**Tropomyosin (TPM2), Candida albicans**

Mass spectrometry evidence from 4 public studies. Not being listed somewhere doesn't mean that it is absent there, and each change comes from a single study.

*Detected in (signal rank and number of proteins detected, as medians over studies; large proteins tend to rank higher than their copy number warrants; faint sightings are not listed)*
cultured cells  no. 220 of 3600 (3 studies, 180 to 240)
bone marrow-derived macrophages (Mus musculus with Candida albicans)  no. 710 of 9300 (1 study)

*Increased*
YNB-NAG vs YNB minimal medium — Candida albicans SC5314 cells — 1.9-fold (n=4)
Lee medium vs YNB minimal medium — Candida albicans SC5314 cells — 2.4-fold (n=4)